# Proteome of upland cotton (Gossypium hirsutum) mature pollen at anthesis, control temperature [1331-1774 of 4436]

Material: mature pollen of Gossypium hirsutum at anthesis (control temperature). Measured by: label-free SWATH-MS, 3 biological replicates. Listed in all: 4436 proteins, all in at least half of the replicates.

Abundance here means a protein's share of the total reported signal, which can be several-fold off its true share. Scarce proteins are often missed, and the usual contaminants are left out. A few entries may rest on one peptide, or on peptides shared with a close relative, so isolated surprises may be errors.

40S ribosomal protein S17-like (LOC107926441): 45 ppm; Acyl carrier protein (LOC107961868): 45 ppm; Probable prefoldin subunit 5 (LOC107928971): 45 ppm; Chloroplastic group IIB intron splicing facilitator CRS2-B, chloroplastic (LOC107955282): 45 ppm; Annexin (LOC107899755): 45 ppm; Indole-3-acetic acid-amido synthetase GH3.6 (LOC107918077): 45 ppm; Anthranilate phosphoribosyltransferase (LOC107933382): 45 ppm; Calreticulin (LOC107888331): 45 ppm; Dicarboxylate transporter 1, chloroplastic (LOC107891399): 45 ppm; Heat shock 70 kDa protein 14 (LOC107913939): 45 ppm; adenylate kinase (LOC107920102): 44 ppm; Receptor-like kinase LIP2 (LOC107918431): 44 ppm; A0A1U8P6Q7: 44 ppm; Xaa-Pro aminopeptidase (LOC107926628): 44 ppm; Translocon-associated protein subunit beta (LOC107948528): 44 ppm; Stem-specific protein TSJT1 (LOC107933114): 44 ppm; Eukaryotic translation initiation factor (LOC107942481): 44 ppm; A0A1U8NF67: 44 ppm; A0A1U8N4K6: 44 ppm; S-adenosylmethionine synthase (SAMS1): 44 ppm; serine--tRNA ligase (LOC107922018): 44 ppm; 14-3-3-like protein (LOC107920377): 44 ppm; EF-hand domain-containing protein (LOC107927986): 44 ppm.
glycerophosphodiester phosphodiesterase (LOC107921978): 44 ppm; Cytochrome b-c1 complex subunit 6 (LOC107931936): 43 ppm; phosphoglucomutase (alpha-D-glucose-1,6-bisphosphate-dependent) (LOC107944052): 43 ppm; Outer envelope pore protein 21, chloroplastic (LOC107905715): 43 ppm; Ribonuclease (LOC107946630): 43 ppm; Phospholipase D (PLDalpha): 43 ppm; Tryptophan synthase (LOC107961973): 43 ppm; Probable acyl-activating enzyme 1, peroxisomal (LOC107951297): 43 ppm; Autophagy-related protein 23 (LOC107950320): 43 ppm; DUF7906 domain-containing protein (LOC107926270): 43 ppm; Katanin p60 ATPase-containing subunit A-like 2 isoform X1 (LOC107899080): 43 ppm; Glycosyltransferase (LOC107955635): 43 ppm; A0A1U8LPJ6: 43 ppm; Topless-related protein 3 (LOC107899070): 43 ppm; Thioredoxin F-type, chloroplastic (LOC107920684): 43 ppm; Nicotinamide-nucleotide adenylyltransferase (LOC107926140): 43 ppm; Uncharacterized protein (LOC107912303): 43 ppm; A0A1U8IS85: 43 ppm; Translationally-controlled tumor protein homolog (LOC107927290): 43 ppm; HECT-type E3 ubiquitin transferase (LOC107900609): 43 ppm; Chaperone protein ClpB3, chloroplastic (LOC107888555): 43 ppm; Probable plastid-lipid-associated protein 13, chloroplastic (LOC107889502): 43 ppm; soluble epoxide hydrolase (LOC107944509): 43 ppm.
TPR repeat-containing thioredoxin TDX (LOC107924667): 43 ppm; Peroxidase (POX6): 42 ppm; Enoyl-[acyl-carrier-protein] reductase [NADH], chloroplastic (LOC107945393): 42 ppm; RNA helicase (LOC107920144): 42 ppm; Glucose-6-phosphate 1-dehydrogenase (LOC107892194): 42 ppm; Signal peptidase complex subunit 2 (LOC107951445): 42 ppm; A0A1U8HR16: 42 ppm; Vacuolar protein sorting-associated protein 53 A-like (LOC107920334): 42 ppm; A-kinase anchor protein 17A isoform X1 (LOC107958193): 42 ppm; Aldehyde dehydrogenase (LOC107943995): 42 ppm; Acetylornithine aminotransferase, mitochondrial (LOC107889047): 42 ppm; Transmembrane emp24 domain-containing protein p24delta4 (LOC107945114): 42 ppm; A0A1U8M5F4: 42 ppm; Adenylosuccinate lyase (LOC107955158): 42 ppm; pyridoxal 5'-phosphate synthase (glutamine hydrolyzing) (LOC107899534): 42 ppm; Isocitrate dehydrogenase [NAD] regulatory subunit 1, mitochondrial (LOC107924423): 42 ppm; Enhancer of mRNA-decapping protein 4 (LOC107926255): 42 ppm; Stress-response A/B barrel domain-containing protein At5g22580 (LOC107959383): 42 ppm; Acyl-coenzyme A thioesterase 9, mitochondrial (LOC107955371): 42 ppm; Plant UBX domain-containing protein 10 (LOC107951184): 42 ppm; isoleucine--tRNA ligase (LOC107939671): 41 ppm; Prefoldin subunit 4 (LOC107936909): 41 ppm; Eukaryotic translation initiation factor 3 subunit D (LOC107913967): 41 ppm.
phosphoglycerate mutase (2,3-diphosphoglycerate-independent) (LOC107927473): 41 ppm; Uncharacterized protein LOC107924664 (LOC107924739): 41 ppm; Differentially expressed in FDCP 6 homolog isoform X1 (LOC107950306): 41 ppm; A0A1U8N499: 41 ppm; Carboxypeptidase (LOC107948260): 41 ppm; CAAX prenyl protease (LOC107924227): 41 ppm; Bifunctional D-cysteine desulfhydrase/1-aminocyclopropane-1-carboxylate deaminase, mitochondrial (LOC107923938): 41 ppm; Ferredoxin-2, mitochondrial (LOC107954979): 41 ppm; Probable N-succinyldiaminopimelate aminotransferase DapC (LOC107951450): 41 ppm; dihydroxy-acid dehydratase (LOC107957083): 41 ppm; Protein transport protein SEC31 homolog B (LOC107950735): 41 ppm; Heat shock protein 90-1 (LOC107927140): 41 ppm; Putative retinoblastoma binding protein (LOC107928902): 41 ppm; Coatomer subunit zeta (LOC107933651): 41 ppm; Eukaryotic peptide chain release factor subunit 1-3-like (LOC107949823): 41 ppm; (S)-ureidoglycine aminohydrolase isoform X1 (LOC107946699): 41 ppm; Signal peptidase complex subunit 3 (LOC107963871): 41 ppm; superoxide dismutase (LOC107904452): 40 ppm; A0A1U8IF92: 40 ppm; Lactoylglutathione lyase (LOC107957651): 40 ppm; Monothiol glutaredoxin-S10 (LOC107924743): 40 ppm; 60S ribosomal protein L4 (LOC107898817): 40 ppm; A0A1U8M1B7: 40 ppm.
A0A1U8LK63: 40 ppm; Beta-expansin (LOC107921049): 40 ppm; A0A1U8N506: 40 ppm; A0A1U8JFJ2: 40 ppm; 2-hydroxyacyl-CoA lyase (LOC107912909): 40 ppm; Syntaxin-22 (LOC107933571): 40 ppm; Iron-sulfur assembly protein IscA, chloroplastic (LOC107914409): 40 ppm; UMP-CMP kinase (LOC107946852): 40 ppm; SKP1-like protein (LOC107928405): 40 ppm; A0A1U8K204: 40 ppm; Alpha-soluble NSF attachment protein (LOC107896736): 40 ppm; Uncharacterized protein isoform X1 (LOC107957790): 39 ppm; methylmalonate-semialdehyde dehydrogenase (CoA acylating) (LOC107908920): 39 ppm; S-(hydroxymethyl)glutathione dehydrogenase (LOC107952741): 39 ppm; A0A1U8IQP3: 39 ppm; Eukaryotic translation initiation factor 3 subunit M (LOC107937165): 39 ppm; Mitochondrial ATP synthase subunit G protein (LOC107951934): 39 ppm; 26S proteasome regulatory subunit RPN10 (LOC107909460): 39 ppm; Elongation factor 1-delta (LOC107913416): 39 ppm; Upstream activation factor subunit UAF30 (LOC107929407): 39 ppm; A0A1U8K950: 39 ppm; endo-polygalacturonase (LOC107923307): 39 ppm; 3-hydroxyacyl-[acyl-carrier-protein] dehydratase (LOC107951686): 39 ppm.
6-phosphogluconate dehydrogenase, decarboxylating (LOC107950381): 39 ppm; TBCC domain-containing protein 1 (LOC107938838): 39 ppm; mannan endo-1,4-beta-mannosidase (LOC107909288): 39 ppm; COP9 signalosome complex subunit 3 (LOC107957012): 39 ppm; Bromodomain-containing protein 4 (LOC107924256): 39 ppm; A0A1U8MCN2: 39 ppm; 14-3-3-like protein GF14 psi (LOC107954763): 39 ppm; Endoplasmin homolog (LOC107938130): 39 ppm; A0A1U8NEF9: 39 ppm; Cyanate hydratase (LOC107928988): 39 ppm; 1-aminocyclopropane-1-carboxylate oxidase homolog 4 (LOC107886276): 39 ppm; 6,7-dimethyl-8-ribityllumazine synthase (LOC107898667): 39 ppm; AP-4 complex subunit epsilon (LOC107933487): 39 ppm; T-complex protein 1 subunit epsilon (LOC107957231): 38 ppm; methylcrotonoyl-CoA carboxylase (LOC107938005): 38 ppm; Aminomethyltransferase (LOC107900587): 38 ppm; Aldo-keto reductase family 4 member C8 isoform X2 (LOC107891074): 38 ppm; Obg-like ATPase 1 (LOC107903835): 38 ppm; Methylcrotonoyl-CoA carboxylase subunit alpha, mitochondrial (LOC107914801): 38 ppm; alpha-amylase (LOC107911840): 38 ppm; non-specific serine/threonine protein kinase (LOC107939587): 38 ppm; Diphosphomevalonate decarboxylase (LOC107920209): 38 ppm; L-ascorbate oxidase homolog (LOC107937572): 38 ppm.
Acyl carrier protein (LOC107929173): 38 ppm; A0A1U8KDF0: 38 ppm; Tryptophan synthase alpha chain isoform X1 (LOC107936474): 38 ppm; Eukaryotic translation initiation factor 3 subunit K (LOC107958825): 38 ppm; Proteasome subunit beta (LOC107886397): 38 ppm; Ribosomal protein L15 (LOC107953634): 38 ppm; A0A1U8PHD8: 38 ppm; AP complex subunit sigma (LOC107908992): 38 ppm; UDP-glucuronate decarboxylase (LOC107897825): 38 ppm; A0A1U8M832: 38 ppm; V-type proton ATPase subunit E-like (LOC107947044): 38 ppm; Acyl-CoA-binding protein-like isoform X1 (LOC107963588): 38 ppm; Tubulin beta chain (LOC107941165): 38 ppm; 60S ribosomal protein L27 (LOC107954863): 38 ppm; Coatomer subunit gamma (LOC107953429): 38 ppm; A0A1U8IJ50: 38 ppm; NADPH-dependent pterin aldehyde reductase (LOC107925079): 38 ppm; Uncharacterized protein isoform X2 (LOC107946167): 38 ppm; Proton pump-interactor 1 (LOC107895269): 38 ppm; Glucose-6-phosphate isomerase (LOC107922074): 38 ppm; Nucleoid-associated protein At2g24020, chloroplastic (LOC107958943): 38 ppm; phosphopyruvate hydratase (LOC107953663): 38 ppm; Probable pectinesterase/pectinesterase inhibitor 21 isoform X1 (LOC107898134): 38 ppm.
Long-chain-fatty-acid--CoA ligase (LOC107952077): 38 ppm; Glutathione synthetase (LOC107913581): 37 ppm; Ras-related protein RABE1c (LOC107886195): 37 ppm; Oxalate--CoA ligase (LOC107936698): 37 ppm; Glutathione peroxidase (LOC107953728): 37 ppm; Ketol-acid reductoisomerase, chloroplastic (LOC107953339): 37 ppm; GDP-L-fucose synthase (LOC107907461): 37 ppm; phosphopyruvate hydratase (LOC107887050): 37 ppm; Zeta-carotene desaturase (LOC107945977): 37 ppm; DUF1421 domain-containing protein (LOC107909294): 37 ppm; Serine/threonine-protein phosphatase 2A 65 kDa regulatory subunit A beta isoform (LOC107923904): 37 ppm; NPC intracellular cholesterol transporter 1 (LOC107917961): 37 ppm; KH domain-containing protein At4g18375-like (LOC107920179): 37 ppm; A0A1U8KRA6: 37 ppm; Endoplasmic reticulum transmembrane protein (LOC107900583): 37 ppm; Succinate dehydrogenase subunit 3 (sdh3): 37 ppm; Glycine-rich RNA-binding protein GRP1A (LOC107952135): 37 ppm; Anamorsin homolog (LOC107922725): 37 ppm; Peptide-N4-(N-acetyl-beta- glucosaminyl)asparagine amidase A (LOC107917818): 37 ppm; Thiol protease aleurain isoform X1 (LOC107901061): 37 ppm; Actin depolymerizing factor 2 (ADF2): 37 ppm; Peptidyl-prolyl cis-trans isomerase (LOC107900866): 37 ppm; A0A1U8JAB0: 37 ppm.
S-adenosylmethionine synthase (LOC107910600): 37 ppm; beta-aspartyl-peptidase (LOC107946561): 37 ppm; Serine/arginine-rich splicing factor RSZ22 (LOC107937928): 37 ppm; Importin-5 (LOC107901999): 37 ppm; Translation initiation factor eIF2B subunit delta (LOC107916806): 36 ppm; non-specific serine/threonine protein kinase (SnRK1alpha): 36 ppm; A0A1U8LXQ6: 36 ppm; RRM domain-containing protein (LOC107919807): 36 ppm; dihydropyrimidinase (LOC107954335): 36 ppm; A0A1U8NXH2: 36 ppm; Eukaryotic translation initiation factor 3 subunit C (LOC107891224): 36 ppm; Proteasome subunit beta (LOC107937945): 36 ppm; Probable aldo-keto reductase 2 (LOC107914717): 36 ppm; ATP synthase subunit delta, chloroplastic (LOC107936179): 36 ppm; Heterogeneous nuclear ribonucleoprotein 1 (LOC107932764): 36 ppm; V-type proton ATPase subunit C (LOC107911742): 36 ppm; A0A1U8HHB1: 36 ppm; inorganic diphosphatase (LOC107932167): 36 ppm; 60S ribosomal protein L22-2 (LOC107912370): 36 ppm; Mitochondrial import receptor subunit TOM40-1 (LOC107900970): 36 ppm; Alpha-1,3-mannosyl-glycoprotein 2-beta-N-acetylglucosaminyltransferase (LOC107929602): 36 ppm; Uncharacterized protein isoform X1 (LOC107925149): 36 ppm; Glycosyltransferase (LOC107899500): 36 ppm.
Heparanase-like protein 2 (LOC107931769): 36 ppm; Ultraviolet-B receptor UVR8 (LOC107914445): 36 ppm; 60S acidic ribosomal protein P2A (LOC107908706): 36 ppm; cAMP-regulated phosphoprotein 21 isoform X1 (LOC107915691): 36 ppm; Plastocyanin (LOC107937574): 36 ppm; Uncharacterized protein isoform X1 (LOC107893894): 36 ppm; E1 ubiquitin-activating enzyme (LOC107936043): 35 ppm; Pyruvate kinase (LOC107947330): 35 ppm; Far upstream element-binding protein 1 (LOC107895341): 35 ppm; Ras-related protein RABB1c (LOC107905740): 35 ppm; Brefeldin A-inhibited guanine nucleotide-exchange protein 5 (LOC107958811): 35 ppm; A0A1U8LI54: 35 ppm; Ubiquitin carboxyl-terminal hydrolase (LOC107939699): 35 ppm; Protein transport protein SEC23 (LOC107934852): 35 ppm; UDP-glycosyltransferase 89B2 (LOC107949764): 35 ppm; Acyl-[acyl-carrier-protein] desaturase (LOC107914601): 35 ppm; E2 ubiquitin-conjugating enzyme (LOC107948790): 35 ppm; Glycine-rich RNA-binding protein 2, mitochondrial (LOC107953481): 35 ppm; RAN GTPase-activating protein 2 (LOC107897691): 35 ppm; Fatty-acid-binding protein 1 (LOC107936510): 35 ppm; Probable aspartyl aminopeptidase (LOC107932892): 35 ppm; A0A1U8JA90: 35 ppm; Protein LSM12 homolog (LOC107961671): 35 ppm.
Uncharacterized protein LOC107962310 (LOC107962310): 35 ppm; diaminopimelate decarboxylase (LOC107942432): 35 ppm; Patellin-3 (LOC107919999): 35 ppm; 60S ribosomal protein L4 (LOC107918079): 35 ppm; Short-chain dehydrogenase/reductase (LOC107915704): 35 ppm; NADH:ubiquinone reductase (non-electrogenic) (LOC107900620): 35 ppm; Wound-induced basic protein-like (LOC107954677): 35 ppm; ER membrane protein complex subunit 8/9 homolog (LOC107931188): 35 ppm; Uroporphyrinogen decarboxylase (LOC107904438): 35 ppm; protein-tyrosine-phosphatase (LOC107891375): 35 ppm; Plant UBX domain-containing protein 8 (LOC107947000): 35 ppm; Heat shock protein 90-5, chloroplastic isoform X1 (LOC107936466): 35 ppm; A0A1U8IUW2: 34 ppm; low-specificity L-threonine aldolase (LOC107889605): 34 ppm; Heterogeneous nuclear ribonucleoprotein 1 isoform X1 (LOC107892251): 34 ppm; 60S ribosomal protein L28-1 (LOC107916347): 34 ppm; Diacylglycerol kinase (LOC107894122): 34 ppm; Probable envelope ADP,ATP carrier protein, chloroplastic (LOC107930153): 34 ppm; Phosphoglucan, water dikinase, chloroplastic (LOC107914720): 34 ppm; UPF0098 protein CPn_0877/CP_0992/CPj0877/CpB0906 (LOC107961287): 34 ppm; S-norcoclaurine synthase 1 (LOC107946728): 34 ppm; fructokinase (LOC107914659): 34 ppm; RNA helicase (LOC107928882): 34 ppm.
DnaJ protein P58IPK homolog (LOC107891125): 34 ppm; Delta(3,5)-Delta(2,4)-dienoyl-CoA isomerase, peroxisomal (LOC107919096): 34 ppm; Heparanase-like protein 3 (LOC107912568): 34 ppm; Mitochondrial import inner membrane translocase subunit TIM44-2 (LOC107939963): 34 ppm; Isoflavone reductase-like protein (LOC107922367): 34 ppm; Uncharacterized protein isoform X2 (LOC107953346): 34 ppm; Glycerol-3-phosphate dehydrogenase (LOC107904279): 34 ppm; A0A1U8M440: 34 ppm; Uncharacterized protein (LOC107949017): 34 ppm; A0A1U8N3A2: 34 ppm; 60S ribosomal protein L13 (LOC107915465): 34 ppm; Phosphotransferase (LOC107962718): 34 ppm; Hsp70 nucleotide exchange factor fes1 (LOC107948887): 34 ppm; Hsp70-Hsp90 organizing protein 3 (LOC107924079): 33 ppm; Protein trichome birefringence-like 43 isoform X1 (LOC107942418): 33 ppm; H(+)-exporting diphosphatase (LOC107930386): 33 ppm; HMA domain-containing protein (LOC107958585): 33 ppm; 6-phosphogluconate dehydrogenase, decarboxylating (LOC107947100): 33 ppm; Major pollen allergen Bet v 1-A (LOC107896610): 33 ppm; Translation initiation factor IF-3 (LOC107953680): 33 ppm; Thioredoxin (LOC107948643): 33 ppm; Acyl-[acyl-carrier-protein] hydrolase (LOC107962806): 33 ppm; Exocyst complex component SEC10-like (I3NMV3): 33 ppm.
Pre-mRNA-processing factor 19 (LOC107929143): 33 ppm; Pre-mRNA-splicing factor ISY1 homolog (LOC107950582): 33 ppm; Thylakoid lumenal protein TL20.3, chloroplastic (LOC107931696): 33 ppm; GMP synthase [glutamine-hydrolyzing] (LOC107963780): 33 ppm; phosphoglycerate mutase (2,3-diphosphoglycerate-dependent) (LOC107957731): 33 ppm; A0A1U8MJ84: 33 ppm; Deoxyhypusine hydroxylase (LOC107955448): 33 ppm; A0A1U8HQS3: 33 ppm; Sorting and assembly machinery component 50 homolog (LOC107900525): 33 ppm; hydroxyacylglutathione hydrolase (LOC107931601): 33 ppm; A0A1U8NLG7: 33 ppm; 3-oxoacyl-[acyl-carrier-protein] synthase I, chloroplastic (LOC107961795): 33 ppm; A0A1U8IFW2: 33 ppm; 40S ribosomal protein S10-1 (LOC107947792): 33 ppm; CBM20 domain-containing protein (LOC107898351): 33 ppm; A0A1U8JTX0: 33 ppm; Exocyst complex component SEC10b isoform X1 (LOC107942653): 33 ppm; Ras-related protein RABH1b (LOC107945588): 33 ppm; Coatomer subunit alpha (LOC107908815): 33 ppm; Mitochondrial Rho GTPase (LOC107894362): 33 ppm; Eukaryotic translation initiation factor 3 subunit A (LOC107927259): 33 ppm; Pectinesterase inhibitor domain-containing protein (LOC107911278): 33 ppm; A0A1U8KIE1: 33 ppm.
Mitochondrial pyruvate carrier (LOC107910071): 32 ppm; K(+) efflux antiporter 2, chloroplastic (LOC107934307): 32 ppm; COP9 signalosome complex subunit 4 (LOC107910166): 32 ppm; 4-coumarate--CoA ligase 2-like (4CL1): 32 ppm; Probable ADP-ribosylation factor GTPase-activating protein AGD8 (LOC107939765): 32 ppm; 40S ribosomal protein S17 (LOC107926034): 32 ppm; Thiamine thiazole synthase, chloroplastic (LOC107958248): 32 ppm; Tropinone reductase homolog At5g06060 (LOC107955135): 32 ppm; N-acyl-aliphatic-L-amino acid amidohydrolase (LOC107894009): 32 ppm; Uncharacterized protein (LOC107948709): 32 ppm; Mitochondrial adenine nucleotide transporter ADNT1 (LOC107924466): 32 ppm; Protein RETICULATA-RELATED 4, chloroplastic (LOC107954295): 32 ppm; Mitochondrial amidoxime reducing component 2 (LOC107958694): 32 ppm; Probable calcium-binding protein CML27 (LOC107887231): 32 ppm; Phosphoribosylaminoimidazole-succinocarboxamide synthase, chloroplastic (LOC107905071): 32 ppm; CBM20 domain-containing protein (LOC107941697): 32 ppm; Ribosome-recycling factor, chloroplastic (LOC107924544): 32 ppm; 60S ribosomal protein L13 (LOC107937314): 32 ppm; Eukaryotic translation initiation factor 6 (LOC107915784): 32 ppm; Isocitrate dehydrogenase [NAD] regulatory subunit 1, mitochondrial isoform X1 (LOC107945101): 32 ppm; Cyclase-like protein 2 (LOC107934145): 32 ppm; Late embryogenesis abundant protein D-113-like (LOC107921938): 32 ppm; Small ubiquitin-related modifier (LOC107943904): 32 ppm.
Uncharacterized protein (LOC107945884): 32 ppm; Ras-related protein Rab11A (LOC107911628): 32 ppm; non-specific serine/threonine protein kinase (LOC107910224): 31 ppm; Selenoprotein H (LOC107937910): 31 ppm; Glycerol-3-phosphate acyltransferase, chloroplastic (LOC107942645): 31 ppm; Actin-interacting protein 1-2 (LOC107923817): 31 ppm; Ribosomal RNA small subunit methyltransferase G-like (LOC107922027): 31 ppm; Gamma aminobutyrate transaminase 3, chloroplastic (LOC107912667): 31 ppm; Uridine kinase (LOC107922201): 31 ppm; TBCC domain-containing protein 1 (LOC107899760): 31 ppm; Malonyl CoA-acyl carrier protein transacylase (LOC107927148): 31 ppm; Ornithine aminotransferase (LOC107961824): 31 ppm; Delta-1-pyrroline-5-carboxylate dehydrogenase 12A1, mitochondrial (LOC107886127): 31 ppm; Cullin-associated NEDD8-dissociated protein 1 (LOC107961951): 31 ppm; Peptidyl-prolyl cis-trans isomerase (PPI): 31 ppm; Protein ABHD11 (LOC107899254): 31 ppm; Proteasome subunit alpha type (LOC107951081): 31 ppm; Agglutinin domain-containing protein (LOC107960610): 31 ppm; Carboxypeptidase (LOC107957407): 31 ppm; A0A1U8IHT9: 31 ppm; Eukaryotic translation initiation factor 4E-1 (LOC107960247): 31 ppm; 60S ribosomal protein L12-3 (LOC107963874): 31 ppm; 60S acidic ribosomal protein P0 (LOC107950365): 31 ppm.
2-oxoglutarate dehydrogenase, mitochondrial (LOC107926030): 31 ppm; Biogenesis of lysosome-related organelles complex 1 subunit 2-like (LOC107945767): 31 ppm; GDSL esterase/lipase At1g29660 (LOC107907357): 31 ppm; Uncharacterized protein (LOC107904508): 31 ppm; Isocitrate dehydrogenase [NADP] (LOC107914238): 31 ppm; Small heat shock protein, chloroplastic (LOC107933331): 31 ppm; Ras-related protein RABB1b (LOC107892242): 31 ppm; A0A1U8L6B6: 31 ppm; Proline iminopeptidase (LOC107911498): 31 ppm; Coatomer subunit beta (LOC107893479): 31 ppm; Dicarboxylate transporter 2.1, chloroplastic (LOC107908941): 31 ppm; 60S ribosomal protein L36 (LOC107917778): 30 ppm; Protein CURVATURE THYLAKOID 1D, chloroplastic (LOC107914359): 30 ppm; A0A1U8JZH3: 30 ppm; Uncharacterized protein isoform X1 (LOC107920211): 30 ppm; protein disulfide-isomerase (LOC107954353): 30 ppm; Replication factor C subunit 2 (LOC107963759): 30 ppm; Thioredoxin reductase (LOC107910916): 30 ppm; Proteasome subunit alpha type (LOC107913836): 30 ppm; Uncharacterized protein isoform X2 (LOC107905081): 30 ppm; Lysine--tRNA ligase (LOC107926317): 30 ppm; Pectin acetylesterase (LOC107922988): 30 ppm; A0A1U8NUQ1: 30 ppm.
Pectinesterase (LOC107911368): 30 ppm; Pyruvate dehydrogenase E1 component subunit alpha (LOC107923382): 30 ppm; A0A1U8KAU0: 30 ppm; A0A1U8IFW5: 30 ppm; Coiled-coil-helix-coiled-coil-helix domain-containing protein 10, mitochondrial (LOC107941550): 30 ppm; La-related protein 6B (LOC107939683): 30 ppm; RNA-binding KH domain-containing protein PEPPER isoform X1 (LOC107926280): 30 ppm; Beta-xylosidase/alpha-L-arabinofuranosidase 2 (LOC107949186): 30 ppm; Uncharacterized protein isoform X2 (LOC107899439): 30 ppm; Cysteine synthase (LOC107911579): 30 ppm; Hypersensitive-induced response protein 1 (LOC107920014): 30 ppm; Methylenetetrahydrofolate reductase (LOC107915116): 30 ppm; Protein disulfide-isomerase (LOC107922505): 30 ppm; Carbamoyl-phosphate synthase large chain, chloroplastic (LOC107939191): 30 ppm; ATP citrate synthase (LOC107896593): 30 ppm; DUF642 domain-containing protein (LOC107937391): 30 ppm; Eukaryotic translation initiation factor 3 subunit A (LOC107899069): 30 ppm; Delta-1-pyrroline-5-carboxylate synthase (LOC107935332): 30 ppm; Mitochondrial import inner membrane translocase subunit TIM23-2 (LOC107916399): 30 ppm; Ubiquitin fusion degradation protein 1 homolog isoform X1 (LOC107902026): 30 ppm; DUF4057 domain-containing protein (LOC107962449): 30 ppm; Protein disulfide-isomerase 5-3 (LOC107918370): 30 ppm; 28 kDa ribonucleoprotein, chloroplastic (LOC107953551): 30 ppm.
40S ribosomal protein S3 (LOC107929954): 30 ppm; Eukaryotic translation initiation factor 4B2 (LOC107909714): 29 ppm; LOW QUALITY PROTEIN: FKBP12-interacting protein of 37 kDa (LOC107953541): 29 ppm; Transcription factor Pur-alpha 1 isoform X2 (LOC107927126): 29 ppm; Beta-ureidopropionase (LOC107928954): 29 ppm; Plastidic glucose transporter 4 isoform X1 (LOC107953437): 29 ppm; Protein CDI (LOC107938690): 29 ppm; Serine/threonine-protein kinase BLUS1 (LOC107916059): 29 ppm; Carbamoyl phosphate synthase arginine-specific large chain, chloroplastic (LOC107917754): 29 ppm; Biotin carboxyl carrier protein of acetyl-CoA carboxylase (LOC107892382): 29 ppm; Succinate dehydrogenase [ubiquinone] iron-sulfur subunit, mitochondrial (LOC107898491): 29 ppm; Phosphoglycerate mutase-like protein 4 isoform X4 (LOC107913202): 29 ppm; Outer envelope protein 64, chloroplastic (LOC107904681): 29 ppm; Carboxypeptidase (LOC107899384): 29 ppm; Dirigent protein (LOC107943849): 29 ppm; Uncharacterized protein isoform X1 (LOC107908489): 29 ppm; (+)-lariciresinol reductase (LOC107900663): 29 ppm; Topless-related protein 1 isoform X2 (LOC107889147): 29 ppm; AP-4 complex subunit mu (LOC107957817): 29 ppm; Fasciclin-like arabinogalactan protein 2 (FLA2): 29 ppm; T-complex protein 1 subunit alpha (LOC107896765): 29 ppm; Bifunctional aspartate aminotransferase and glutamate/aspartate-prephenate aminotransferase (LOC107913684): 29 ppm; A0A1U8I4U3: 29 ppm.
dihydroxy-acid dehydratase (LOC107927784): 29 ppm; Cysteine proteinase inhibitor (LOC107891454): 29 ppm; Calcium-dependent phosphotriesterase superfamily protein (LOC107926848): 29 ppm; V-type proton ATPase subunit C (LOC107922793): 29 ppm; ERBB-3 BINDING PROTEIN 1 (LOC107891559): 29 ppm; Caffeoylshikimate esterase (LOC107909565): 29 ppm; Ubiquitin thioesterase (LOC107886728): 29 ppm; Peptidase S9 prolyl oligopeptidase catalytic domain-containing protein (LOC107935595): 29 ppm; Small ribosomal subunit protein bS1c (LOC107951587): 29 ppm; Endoglucanase (LOC107932833): 29 ppm; Exosome complex exonuclease RRP44 homolog A (LOC107954781): 29 ppm; Esterase YitV (LOC107901547): 29 ppm; Beta-galactosidase (LOC107959265): 29 ppm; A0A1U8LTI2: 29 ppm; 2-methylene-furan-3-one reductase (LOC107926100): 29 ppm; A0A1U8LRP9: 29 ppm; Carboxypeptidase (LOC107959767): 29 ppm; Peroxidase (LOC107905464): 29 ppm; procollagen-proline 4-dioxygenase (LOC107939077): 29 ppm; anthranilate synthase (LOC107918099): 29 ppm; Protein SGT1 homolog (LOC107951829): 29 ppm; Sorting nexin 1 (LOC107896333): 29 ppm; A0A1U8M0S1: 29 ppm.
Pyrophosphate--fructose 6-phosphate 1-phosphotransferase subunit beta (LOC107910055): 29 ppm; Large ribosomal subunit protein uL6c (LOC107895045): 29 ppm; AT-hook motif nuclear-localized protein (LOC107924447): 29 ppm; A0A1U8M8M0: 28 ppm; Survival of motor neuron-related-splicing factor 30 (LOC107902055): 28 ppm; NADH dehydrogenase [ubiquinone] 1 beta subcomplex subunit 9 (LOC107928019): 28 ppm; Lipoxygenase (LOC107928543): 28 ppm.